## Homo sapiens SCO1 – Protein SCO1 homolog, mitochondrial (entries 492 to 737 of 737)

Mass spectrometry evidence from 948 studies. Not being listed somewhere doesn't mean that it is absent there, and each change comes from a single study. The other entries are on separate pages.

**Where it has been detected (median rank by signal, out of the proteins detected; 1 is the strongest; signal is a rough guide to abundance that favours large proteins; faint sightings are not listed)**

- CaOV3 cells — rank 3000 of 5000 (1 study)
- BT40 cells — rank 2900 of 4600 (1 study)
- GP2d cells — rank 3400 of 6200 (1 study)
- neutrophils — rank 3000 of 5000 (1 study)
- white matter — rank 3600 of 6900 (1 study)
- pluripotent stem cell-derived neurons — rank 2800 of 4100 (1 study)
- HUVEC — rank 3500 of 6500 (5 studies, 2000 to 3700)
- peripheral blood mononuclear cells — rank 3400 of 6300 (3 studies, 2100 to 3900)
- KG-1a cells — rank 3400 of 6000 (1 study)
- ARPE-19 cells — rank 3600 of 6600 (2 studies, 2900 to 4200)
- HaCaT cells (Homo sapiens with Human alphaherpesvirus 1) — rank 3300 of 5800 (1 study)
- fibroblasts (Homo sapiens with Murine respirovirus) — rank 3800 of 7300 (1 study)
- COR-L24 cells — rank 4100 of 8500 (1 study)
- WaGa cells (Homo sapiens with Merkel cell polyomavirus) — rank 2900 of 4200 (1 study)
- 2-cell embryo — rank 3500 of 6100 (1 study)
- JJN-3 cells — rank 4100 of 8400 (1 study)
- SNU-C5 cells (Homo sapiens with Escherichia coli) — rank 4300 of 9100 (1 study)
- HFFF2 cells — rank 3700 of 6700 (1 study)
- SNU-C5 cells — rank 4000 of 8000 (1 study)
- JeKo-1 cells — rank 3400 of 5500 (1 study)
- breast — rank 3700 of 6600 (2 studies, 3400 to 4000)
- KG-1 cells — rank 3600 of 6000 (1 study)
- retinal pigment epithelium — rank 3900 of 7100 (1 study)
- N/TERT-1 keratinocytes — rank 3800 of 6900 (1 study)
- Mono-Mac-6 cells — rank 3600 of 6000 (1 study)
- pleura — rank 3500 of 5500 (1 study)
- medulloblastoma — rank 4300 of 8200 (1 study)
- medulloblastoma tumor — rank 4300 of 8300 (1 study)
- kidney tubulointerstitium — rank 3900 of 6800 (1 study)
- iPSC-derived endothelial cells — rank 3900 of 6700 (1 study)
- HFFF2 cells (Homo sapiens with Human betaherpesvirus 5) — rank 3900 of 6800 (1 study)
- Hep3B2.1-7 cells — rank 3900 of 6600 (1 study)
- SK-N-BE(2)-C cells — rank 3300 of 4700 (1 study)
- Ewing sarcoma cells — rank 4100 of 7300 (1 study)
- Panc 10.05 cells — rank 3600 of 5500 (1 study)
- iPSC-derived midbrain progenitor cells — rank 3900 of 6700 (1 study)
- synovial membrane — rank 4000 of 7000 (1 study)
- GSC456 glioblastoma stem cells — rank 4100 of 7000 (1 study)
- MEL202 R625G-DEG cells — rank 4300 of 7900 (1 study)
- HFFF-TERT fibroblasts (Homo sapiens with Human betaherpesvirus 5) — rank 3900 of 6200 (1 study)
- SK-BR-3 cells — rank 3700 of 5700 (2 studies, 3400 to 4000)
- JHOC-5 cells — rank 4100 of 6900 (2 studies, 3000 to 5200)
- metastatic pancreatic ductal adenocarcinoma tumor — rank 4100 of 7000 (1 study)
- K029A cells — rank 3900 of 6300 (1 study)
- KM12L4a cells — rank 3700 of 5600 (1 study)
- hTERT RPE-1 cells — rank 4400 of 7800 (2 studies, 4400 to 4500)
- aortic smooth muscle cells — rank 3600 of 5300 (1 study)
- A549 cells (Homo sapiens with Simian adenovirus Y25 with Severe acute respiratory syndrome coronavirus 2) — rank 4000 of 6400 (1 study)
- pancreatic stroma — rank 3700 of 5300 (1 study)
- MRC-5 cells (Homo sapiens with Simian adenovirus Y25 with Severe acute respiratory syndrome coronavirus 2) — rank 3900 of 5900 (1 study)
- RC-K8 cells — rank 4500 of 7800 (1 study)
- LS1034 cells — rank 4600 of 7900 (1 study)
- OCI-Ly1 cells — rank 4600 of 7900 (1 study)
- mesenchymal stem cells — rank 4400 of 7200 (2 studies, 4200 to 4600)
- NCI-H929 cells — rank 4800 of 8500 (1 study)
- lymphoma cell lines — rank 5000 of 9100 (1 study)
- ovarian clear cell carcinoma cells — rank 4200 of 6100 (1 study)
- BJ-5ta cells — rank 4300 of 6400 (1 study)
- Flp-In 293 cells — rank 4700 of 7700 (1 study)
- SNU-423 cells — rank 4400 of 6600 (1 study)
- HFFF-TERT fibroblasts (Homo sapiens with human cytomegalovirus) — rank 4700 of 7300 (1 study)
- iPSC-derived dopaminergic neurons — rank 5100 of 8800 (1 study)
- A673 cells — rank 4400 of 6300 (1 study)
- TEX cells — rank 4700 of 6800 (1 study)
- iPSC-derived neural cells — rank 5300 of 8300 (1 study)
- OV81.2 cells — rank 4900 of 7200 (1 study)
- embryoid bodies — rank 5000 of 7200 (1 study)
- iPSC-derived neuronal cells — rank 5100 of 7600 (1 study)
- NALM-6 cells — rank 5600 of 8100 (1 study)

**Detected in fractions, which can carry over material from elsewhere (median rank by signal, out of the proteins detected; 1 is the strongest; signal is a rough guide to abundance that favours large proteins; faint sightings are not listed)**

- HCT116 cells, mitochondria — rank 190 of 2700 (1 study)
- K562 cells, mitochondria — rank 430 of 3100 (1 study)
- HEK293T cells, mitochondria — rank 410 of 2800 (3 studies, 320 to 510)
- induced pluripotent stem cells, mitochondria-enriched membranes — rank 460 of 3300 (1 study)
- SH-SY5Y cells, mitochondria — rank 440 of 3000 (1 study)
- N/TERT keratinocytes, cell surface — rank 430 of 2800 (1 study)
- NCCIT cells, membranes — rank 570 of 3400 (1 study)
- HEK293 cells, mitochondria — rank 590 of 3400 (5 studies, 260 to 1500)
- HAP1 cells, mitochondria — rank 610 of 2700 (1 study)
- glioblastoma cells, mitochondria-associated membranes — rank 1000 of 7500 (1 study)
- rhabdomyosarcoma cells, membranes — rank 790 of 4500 (1 study)
- lung adenocarcinoma cell lines, membranes — rank 590 of 2200 (1 study)
- PNT2 cells, membranes — rank 720 of 3000 (1 study)
- SK-N-AS cells, plasma membrane — rank 900 of 4400 (1 study)
- HCT116 cells, nucleus — rank 1200 of 4700 (1 study)
- HEK293F cells, nucleus — rank 1300 of 5100 (1 study)
- engineered vascular tissue, ECM-enriched extract (guanidine) — rank 1800 of 7800 (1 study)
- cerebral cortex, synaptoneurosomes — rank 1600 of 5400 (1 study)
- engineered vascular tissue, soluble extract — rank 2100 of 8100 (1 study)
- angular gyrus, sarkosyl-insoluble fraction — rank 2200 of 7500 (1 study)

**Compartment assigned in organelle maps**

- mitochondrion — U2OS cells, NCI-H1568 cells, NCI-H1975 cells, NCI-H2009 cells, NCI-H727 cells, Flp-In 293 cells, MRC-5 cells, fibroblasts, HFFF2 cells, liver, HEK293 cells, SGBS adipocytes, THP-1 cells, iNeurons, iPSC-CMs, A549 cells

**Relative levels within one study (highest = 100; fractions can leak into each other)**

- biliary tract cancer cell lines 100, prostate cancer cell lines 51, pleura cancer cell lines 48, upper aerodigestive tract cancer cell lines 48, down to autonomic ganglia cancer cell lines 26
- T47D cells 100, HCC1419 cells 87, SUM149PT cells 79, BT-20 cells 77, down to HCC38 cells 53
- HCC1937 cells 100, BT-549 cells 77, HCC2157 cells 65, SUM185PE cells 59, down to MDA-MB-453 cells 45
- hepatocytes 100, Kupffer cells 15, liver sinusoidal endothelial cells 13, hepatic stellate cells 12
- embryonic stem cells 100, embryoid bodies 75, foreskin fibroblasts 56
- BV-173 cells cell surface 100, EBV B lymphoblastoid cells cell surface 74, RS4;11 cells cell surface 51, SEM cells cell surface 46, down to TOM-1 cells cell surface 21
- OCI-AML3 cells 100, MV4-11 cells 96, SD-1 cells 92, SET-2 cells 91, down to KG-1 cells 29
- A375 cells 100, SK-MEL-3 cells 71, RPMI-7951 cells 47, SH-4 cells 47, down to G-361 cells 36
- KYSE-270 cells 100, SU.86.86 cells 58, TT cells 38, COR-L24 cells 18
- adipocytes 100, white adipose tissue 76, stromal vascular fraction 46
- SNU-182 cells 100, HepG2 cells 58, Hep3B cells 58, HuH-1 cells 55, down to HLE cells 24
- NCI-H1975 cells 100, NCI-H2030 cells 99, Jurkat cells 87, SK-MEL-147 cells 68, down to A431 cells 31
- MIA PaCa-2 cells 100, Panc 10.05 cells 52, PANC-1 cells 39, HPAC cells 26, down to SW1990 cells 18
- SNU-182 cells 100, HepG2 cells 58, Hep3B cells 58, HuH-1 cells 56, down to HLE cells 24
- NBL-S cells 100, SH-SY5Y cells 71, NLF cells 46
- KURAMOCHI cells 100, A2780 cells 76, NIH:OVCAR-3 cells 72, IGROV1 cells 49, down to SK-OV-3 cells 16
- MCF10A cells 100, BT-549 cells 81, MDA-MB-231 cells 35
- fractions of MDA-MB-231 cells: motile vesicles 100, blebbisomes 85, large extracellular vesicles 21

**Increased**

- human A375 melanoma cells | gemcitabine (20 nM, 24 h) vs untreated | 2-fold (n=3)
- human A375 melanoma cells | vemurafenib (24 h) vs untreated | 3.5-fold (n=3)
- primary human brain astrocytes cultured from healthy cortical tissue | SARS-CoV-2 infection vs mock | 1.3-fold (n=3)
- washed human blood platelets incubated in platelet-rich plasma | TL12-186 (3 µM, 20 h) vs DMSO | 2-fold (n=3)
- human bone marrow-derived mesenchymal stromal cells expanded in culture | adipogenic differentiation (14 days) vs undifferentiated | 3-fold (n=5)
- engineered cardiac microtissues from human embryonic stem cell-derived cardiomyocytes and fibroblasts | hESC-macrophage engraftment vs no macrophages, day 3 | 1.7-fold (n=7)
- adipocytes differentiated in culture from stromal vascular fraction cells of human subcutaneous adipose tissue | rosiglitazone vs solvent control | 2.5-fold (n=7)
- esophageal biopsies from humans | Barrett's esophagus vs normal esophagus | 2.5-fold (n=5)
- human HEK293 wild-type cells | hypoxia (1% O2, 1 week) vs normoxia (21% O2) | 1.6-fold (n=3)
- human hematopoietic stem cells cultured ex vivo | day 11 vs day 7 of culture | 3.6-fold (n=4)
- human HMC3 microglial cells | Torin2 (24 h) vs DMSO | 1.5-fold (n=3)
- NP-40-insoluble fraction of human IMR90 lung fibroblasts | replicative senescent vs proliferative, both ATP-supplemented | 1.6-fold (n=4)
- human induced pluripotent stem cells 201B7 vs human dermal fibroblasts HDF1388 in culture | iPSC 201B7 vs parental dermal fibroblasts | 2-fold (n=3)
- human iPSC-derived cardiomyocytes | day 60 vs day 5 of maturation, wild type | 5.6-fold (n=3)
- human Ff-I01 iPSCs differentiated into hepatocyte-like cells in 2D culture | day 7 of differentiation vs day 0 iPSCs | 1.7-fold (n=3)
- human Ff-I01 iPSCs differentiated into hepatocyte-like cells in 2D culture | day 11 of differentiation vs day 0 iPSCs | 1.7-fold (n=3)
- human Ff-I01 iPSCs differentiated into hepatocyte-like cells in 2D culture | day 13 of differentiation vs day 0 iPSCs | 2.6-fold (n=3)
- human Ff-I01 iPSCs differentiated into hepatocyte-like cells in 2D culture | day 17 of differentiation vs day 0 iPSCs | 5.2-fold (n=2)
- human Ff-I01 iPSCs differentiated into hepatocyte-like cells in 2D culture | day 21 of differentiation vs day 0 iPSCs | 2.1-fold (n=3)
- human K029A melanoma cells | chronic BRAF-inhibitor resistant vs parental, both DMSO-treated | 3-fold (n=3)
- culture medium of human kidney PDGFRβ+ mesenchymal cells | TGF-β1 (96 h) vs untreated | 1.8-fold (n=3)
- immortalized human KM155C25 skeletal muscle satellite cells | differentiation day 3 (72 h) vs proliferating myoblasts (day -1) | 1.4-fold (n=3)
- immortalized human KM155C25 skeletal muscle satellite cells | differentiation day 4 (96 h) vs proliferating myoblasts (day -1) | 1.5-fold (n=3)
- human LM3 hepatocellular carcinoma cells | MALAT1 knockdown vs negative control | 2.4-fold (n=3)
- human LNCaP prostate cancer cells vs human RWPE-1 benign prostate epithelial cells | LNCaP prostate cancer cells vs benign RWPE-1 cells, both in MEM | 2.1-fold (n=3)
- human LNCaP cells | compound T (48 h) vs DMSO | 1.7-fold (n=3)
- human MDA-MB-231 breast cancer cells | palbociclib (7 days) vs DMSO, serum-free medium for the last 24 h | 1.4-fold (n=3)
- human MHH-ES-1 Ewing sarcoma cells with doxycycline-inducible EWSR1-FLI1 shRNA | doxycycline-induced EWSR1-FLI1 knockdown vs untreated | 1.6-fold (n=3)
- human MM.1S multiple myeloma cells | E14 (1 µM, 18 h) vs DMSO | 1.6-fold (n=4)
- human MRC-5 lung fibroblast cells | baicalein vs control, both stimulated with TGF-β1 | 3.5-fold (n=3)
- human OE33 oesophageal adenocarcinoma cells | radioresistant OE33R vs parental radiosensitive OE33P | 1.6-fold (n=4)
- human PANC-1 pancreatic cancer cells | PRLX-93936 (500 nM, 10 h) vs DMSO | 1.6-fold (n=3)
- human ReNcell neural stem cells differentiated into neurons | day 8 vs day 0 of neuronal induction, 2D culture | 1.5-fold (n=2)
- human ReNcell neural stem cells differentiated into neurons | day 18 vs day 0 of neuronal induction, 2D culture | 1.5-fold (n=2)
- human ReNcell neural stem cells differentiated into neurons | day 3 vs day 0 of neuronal induction, 3D culture | 1.5-fold (n=2)
- human ReNcell neural stem cells differentiated into neurons | day 8 vs day 0 of neuronal induction, 3D culture | 1.7-fold (n=2)
- human ReNcell neural stem cells differentiated into neurons | day 18 vs day 0 of neuronal induction, 3D culture | 1.8-fold (n=2)
- in vitro differentiated human SGBS adipocytes | 10 µM TBBPS vs DMSO (8 days) | 1.5-fold (n=4)
- in vitro differentiated human SGBS adipocytes | 10 µM TCBPS vs DMSO (8 days) | 1.5-fold (n=4)
- human SH-SY5Y neuroblastoma cells | retinoic acid in 10% FBS for 6 days vs undifferentiated | 2.2-fold (n=3)
- human SH-SY5Y neuroblastoma cells | retinoic acid then retinoic acid plus TPA in 10% FBS for 6 days vs undifferentiated | 1.7-fold (n=3)
- human SH-SY5Y neuroblastoma cells | differentiation for 10 days vs undifferentiated, wild type | 1.9-fold (n=3)
- human SUM159 breast cancer cells | MZ1-resistant vs parental | 1.7-fold (n=4)
- human SW620 colorectal adenocarcinoma cells vs human SW480 colorectal adenocarcinoma cells | SW620 vs SW480 cells | 1.5-fold (n=3)
- PMA-differentiated human THP-1 macrophages | MVA infection (12 h) vs mock-infected (12 h) | 1.5-fold (n=2)
- PMA-differentiated human THP-1 macrophages | MVA infection with cytosine arabinoside (12 h) vs mock-infected (12 h) | 1.5-fold (n=2)
- PMA-differentiated human THP-1 macrophages vs human THP-1 cells | PMA-differentiated M0 macrophages vs undifferentiated THP-1 monocytes | 2.1-fold (n=3)
- chromatin fraction of human U2OS cells | H2O2 (60 min) vs untreated | 2.3-fold (n=4)
- human UM-Chor1 chordoma cells expressing Cas9 | TBXT-inhibiting DARPin D4 vs control DARPin E3_5, both with non-targeting sgRNA | 2.1-fold (n=3)
- human UM-Chor1 chordoma cells expressing Cas9 | TBXT-inhibiting DARPin D4 vs control DARPin E3_5, both with IGFBP3 knockout | 1.9-fold (n=3)
- human WaGa Merkel cell carcinoma cells | TA shRNA knockdown vs wild type (10 days) | 1.6-fold (n=3)

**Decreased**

- adrenal gland tissue from children | adrenocortical tumour vs normal adrenal tissue | 1.7-fold (n=32)
- primary B cells isolated from human peripheral blood and cultured | EBV infection (2 days) vs uninfected | 1.4-fold (n=3)
- large extracellular vesicles isolated from blood plasma of healthy adults | 7 days storage vs immediate processing, citrate tube | quantified only in Citrate 0 d (n=3)
- human C3A hepatocellular carcinoma cells | 3D culture vs 2D culture | 1.6-fold (n=3)
- human CD4+ T cells infected in vitro with wild-type HIV-1 | tazemetostat vs DMSO, wild-type HIV-1 infection | 1.9-fold (n=6)
- human cerebral organoids derived from stem cells | day 25 vs day 0 of differentiation | 1.6-fold (n=4)
- human cerebral organoids derived from stem cells | day 43 vs day 0 of differentiation | 1.8-fold (n=4)
- human cerebral organoids derived from stem cells | day 70 vs day 0 of differentiation | 2.6-fold (n=4)
- human cerebral organoids derived from stem cells | day 120 vs day 0 of differentiation | 2.3-fold (n=4)
- extracellular vesicles isolated from the interstitium of human colon tissue | colon tumour vs non-tumour mucosa | 1.8-fold (n=10)
- mitochondria isolated from cultured human cells | STOML2 knockout vs wild type | 2.1-fold (n=3)
- human neural stem cells differentiated in culture for 14 days vs human neural stem cells in culture | 14 days of differentiation (PBS) vs undifferentiated | 1.5-fold (n=3)
- embryoid bodies differentiated from human hi12 iPSCs vs human hi12 induced pluripotent stem cells | embryoid bodies vs iPSCs | 1.5-fold (n=3)
- embryoid bodies differentiated from human H9 embryonic stem cells vs human H9 embryonic stem cells | embryoid body differentiation vs undifferentiated stem cells | 1.3-fold (n=3)
- frontal cortex tissue homogenates from human donors | cerebral amyloid angiopathy vs non-demented controls (Braak 0-3) | 1.6-fold (n=5)
- human HEK293 cells | COX6B1 knockout vs wild type | 2-fold (n=3)
- human HEK293T cells | cysteine-free medium vs complete medium (24 h) | 1.7-fold (n=4)
- hepatic progenitor cells (day 9 of differentiation) derived from human embryonic stem cells | HNF4A DNA-binding domain deletion vs wild type, at day 9 | 2-fold (n=4)
- immature hepatocytes (day 16 of differentiation) derived from human embryonic stem cells | HNF4A DNA-binding domain deletion vs wild type, at day 16 | 3.1-fold (n=4)
- human HT-29 colorectal adenocarcinoma cells | 25 µM mitragynine (24 h) vs DMSO vehicle | 1.6-fold (n=5)
- human hiPSC-derived Ngn2-induced neurons vs human hiPSCs | Ngn2-induced neurons (18 days) vs hiPSCs | 3.2-fold (n=2)
- H9 human embryonic stem cells differentiating into induced neurons by NGN2 induction | day 2 vs day 0 of neuronal differentiation | 1.4-fold (n=2)
- H9 human embryonic stem cells differentiating into induced neurons by NGN2 induction | day 8 vs day 0 of neuronal differentiation | 2.1-fold (n=2)
- H9 human embryonic stem cells differentiating into induced neurons by NGN2 induction | day 10 vs day 0 of neuronal differentiation | 2.1-fold (n=2)
- H9 human embryonic stem cells differentiating into induced neurons by NGN2 induction | day 12 vs day 0 of neuronal differentiation | 1.7-fold (n=2)
- human iPSC-derived cells carrying doxycycline-inducible NGN2, cultured feeder-free | day 7 of neuronal induction vs undifferentiated iPSCs | 1.9-fold (n=3)
- human iPSC-derived cells carrying doxycycline-inducible NGN2, cultured feeder-free | day 14 of neuronal induction vs undifferentiated iPSCs | 2.3-fold (n=3)
- human KOLF2.1J iPSCs differentiated into neurons in culture | day 3 of neuronal differentiation vs undifferentiated iPSCs | 1.6-fold (n=5)
- human KOLF2.1J iPSCs differentiated into neurons in culture | day 10 of neuronal differentiation vs undifferentiated iPSCs | 1.8-fold (n=5)
- human KOLF2.1J iPSCs differentiated into neurons in culture | day 14 of neuronal differentiation vs undifferentiated iPSCs | 2-fold (n=5)
- human KOLF2.1J iPSCs differentiated into neurons in culture | day 21 of neuronal differentiation vs undifferentiated iPSCs | 1.5-fold (n=5)
- lysosomes isolated by Lyso-IP from human K562 CRISPRi cells (total lysosomal extract) | MYLIP knockdown vs non-targeting control | 1.3-fold (n=3)
- kidney organoids differentiated from human induced pluripotent stem cells | day 34 vs day 22 of differentiation | 1.8-fold (n=3)
- liver tissue of hepatocellular carcinoma patients | hepatocellular carcinoma tumor vs matched adjacent non-tumor tissue | 1.7-fold (n=8)
- membrane proteins from human lung adenocarcinoma cell lines | CL1-5 cell line vs CL1-0 cell line | 2.2-fold (n=3)
- human MCF10A cells | TGF-β1 (10 days) vs untreated | 1.3-fold (n=2)
- human MCF7 breast cancer cells | long-term estrogen deprivation vs parental regular medium | 1.5-fold (n=3)
- human MDA-MB-231 breast cancer cells vs human MCF-10A breast epithelial cells | MDA-MB-231 triple-negative breast cancer cells vs non-tumorigenic MCF-10A cells | 2.8-fold (n=9)
- human MOLM-14 acute myeloid leukemia cells | 100 nM crenolanib vs DMSO control | 1.4-fold (n=3)
- 3D neural stem cell spheroids derived from human SBAD2 iPSCs by neural induction vs human SBAD2 induced pluripotent stem cells | day 21 neural stem cells vs day 0 iPSCs | quantified only in hiPSC D0 (n=5)
- human PC3 prostate cancer cells vs human RWPE-1 benign prostate epithelial cells | PC3 prostate cancer cells vs benign RWPE-1 cells, both in MEM | 1.6-fold (n=3)
- human SKOV3-IP1 ovarian cancer cells | 500 nM decitabine vs untreated | 2.5-fold (n=3)
- sonicate fluid from arthroplasty components removed at revision surgery from people | periprosthetic joint infection vs non-infectious arthroplasty failure | 1.8-fold (n=24)
- tissue-engineered human veins | reconditioning with whole blood vs decellularized | 2-fold (n=15)

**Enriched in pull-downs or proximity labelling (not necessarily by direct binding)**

- anti-FLAG pull-downs from human 293 cells transfected with FLAG-AK2 vs anti-FLAG pull-downs from human 293 cells transfected with empty vector | FLAG-AK2 pull-down vs empty vector pull-down, both SDA crosslinked in cells | 2.7-fold (n=3)
- anti-FLAG pull-downs from human 293FT cells | FLAG-SPSB1 pull-down vs empty vector pull-down | 7.1-fold (n=4)
- RIME pull-downs from human 42D enzalutamide-resistant prostate cancer cells | ARNTL pull-down vs IgG, enzalutamide-resistant 42D cells | quantified only in ARNTL 42D (n=4)
- anti-FLAG pull-downs from human AC16 cardiomyocytes | FLAG-PLIN5 pull-down vs FLAG-β-Gal pull-down | quantified only in PLIN5 wt IP (n=3)
- anti-FLAG pull-downs from human AC16 cardiomyocytes | FLAG-PLIN5(Δ461-463) pull-down vs FLAG-β-Gal pull-down | quantified only in PLIN5 Δ461-463 IP (n=3)
- anti-FLAG pull-downs from human cultured cells | COX4-Flag pull-down vs COA7 knockout control | quantified only in COX4-Flag bait (n=3)
- anti-FLAG pull-downs from human cultured cells | TMEM126A-Flag pull-down vs wild-type control, digitonin | 4.2-fold (n=3)
- streptavidin pull-downs of mitochondrial fractions from human cultured cells expressing TurboID (BF) fusions | NDUFA9 pull-down vs mitochondrial-targeted control, empty vector, DMSO | 4.8-fold (n=3)
- streptavidin pull-downs of mitochondrial fractions from human cultured cells expressing TurboID (BF) fusions | ATP5A pull-down vs mitochondrial-targeted control, empty vector, DMSO | 3.3-fold (n=3)
- neutravidin pull-downs of clicked probe-labeled proteins from human epithelial cancer cells | x-alk-TA probe with UV vs without UV | 7.4-fold (n=4)
- lysosome immunoprecipitates (LysoIP, HA-tagged) from patient-derived glioblastoma stem-like cells vs FLAG-tag control immunoprecipitates from patient-derived glioblastoma stem-like cells | HA lysosome IP vs FLAG control IP, both mepazine-treated | 2.6-fold (n=4)
- GFP-Trap pull-downs from human HEK-293 T-REx Flp-In cells | GFP-METTL9 pull-down vs GFP alone | 3.7-fold (n=3)
- anti-FLAG pull-downs from human HEK293 cells | FLAG-SFXN4 pull-down vs control pull-down | 2.9-fold (n=3)
- anti-FLAG pull-downs from human HEK293 cells | COX4-FLAG pull-down vs untagged control | quantified only in COX4-FLAG WT (n=3)
- anti-GFP pull-downs from whole cell lysates of human HEK293 cells | STIM1-GFP pull-down vs GFP alone | 3-fold (n=3)
- streptavidin pull-downs of biotin-labelled proteins from human HEK293 cells expressing mitochondrial matrix-targeted APEX2 | MTS-APEX2 labelling pull-down vs negative control | quantified only in MTS-APEX2 (n=3)
- anti-FLAG pull-downs of mitochondria from human HEK293 Flp-In T-REx cells | FLAG-TOM20 pull-down vs control pull-down | 5.7-fold (n=4)
- streptavidin pull-downs from human HEK293T (Flp-In T-REx 293) cells with tetracycline-induced expression of the biotin ligase BirA*, grown with biotin | PSMC2-BirA* pull-down vs BirA* alone | 4.7-fold (n=4)
- Af1521 macrodomain pull-downs from human HEK293T cells expressing YFP-PARP14 vs empty control-bead pull-downs from human HEK293T cells expressing YFP-PARP14 | Af1521 beads vs empty beads, with wild-type PARP14 expressed | 5.4-fold (n=5, technical repeats)
- Af1521 macrodomain pull-downs from human HEK293T cells expressing YFP-PARP14 vs empty control-bead pull-downs from human HEK293T cells expressing YFP-PARP14 | Af1521 beads vs empty beads, with macrodomain 1 mutant PARP14 expressed | 4-fold (n=5, technical repeats)
- anti-Flag pull-downs from human HEK293T cells | Flag-p62 pull-down vs empty vector pull-down | quantified only in Flag-p62 (n=3)
- anti-His pull-downs from human HEK293T Flp-In T-REx cells after DSP cross-linking and digitonin lysis | AFG3L2 E408Q-His pull-down vs cells without His-tagged bait | quantified only in AFG3L2 E408Q bait (n=4)
- GFP-Trap pull-downs from lentivirally transduced human HUVECs | mEGFP-SEC22B pull-down vs mEGFP alone pull-down | quantified only in SEC22B-GFP (n=3)
- anti-EVI1 immunoprecipitates from nuclear lysates of human MUTZ3 cells vs IgG control immunoprecipitates from nuclear lysates of human MUTZ3 cells | EVI1 IP vs IgG IP, in 4x PLASS control cells | quantified only in EVI1 IP PLASS (n=3)
- streptavidin pull-downs from human cells with doxycycline-induced NRAS Q61R expression after 14 days of senescence induction | 673A-Ald probe pull-down vs DMSO no-probe control | quantified only in 673A-Ald probe (n=4)
- streptavidin pull-downs from human cells with doxycycline-induced NRAS Q61R expression after 14 days of senescence induction | 673A-MA probe pull-down vs DMSO no-probe control | quantified only in 673A-MA probe (n=4)

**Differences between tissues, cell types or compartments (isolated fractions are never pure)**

- Homo sapiens | primary adipocytes vs stromal vascular fraction | 2.1-fold higher (n=7)
- archival FFPE triple-negative breast cancer tissue, laser-microdissected cellular neighborhoods | immune-enriched vs tumor-enriched cellular neighborhood | 1.8-fold lower (n=4)
- Homo sapiens CD4+ T cells | membrane/organelle fraction vs cytosol, resting cells | 4-fold higher (n=3)
- Homo sapiens cultured cells | nucleus vs cytoplasm in mock-infected cells | 32-fold lower (n=4)
- Homo sapiens | foreskin fibroblasts vs H9 embryonic stem cells | 1.8-fold lower (n=3)
- Homo sapiens HEK293F cells | nuclear fraction vs cytoplasmic fraction | 4.3-fold higher (n=4)
- Homo sapiens | hepatic stellate cells vs hepatocytes | 8.1-fold lower (n=3)
- Homo sapiens | HLE cells vs PH5CH hepatocytes | 1.5-fold lower (n=3)
- extracellular vesicles from conditioned medium of human Jurkat cells | 30,000 g pellet vs 10,000 g pellet | 2.6-fold lower (n=3)
- extracellular vesicles from conditioned medium of human Jurkat cells | 100,000 g pellet vs 10,000 g pellet | 3.4-fold lower (n=3)
- Homo sapiens | KURAMOCHI vs OVSAHO cells | 2.6-fold higher (n=6)
- Homo sapiens | KURAMOCHI vs CAOV3 cells | 2.6-fold higher (n=6)
- Homo sapiens | liver sinusoidal endothelial cells vs hepatocytes | 7.8-fold lower (n=3)
- human neural stem cells | nucleus vs whole cell input | 1.7-fold lower (n=4)
- Homo sapiens | PC3 vs 22RV1 cells, both vehicle controls in full medium | 3.1-fold lower (n=2)
- Homo sapiens | whole adipose tissue vs stromal vascular fraction | 1.6-fold higher (n=7)
- laser-microdissected formalin-fixed post-mortem human brain tissue | white matter vs cortex in control brain | 2.3-fold lower (n=3)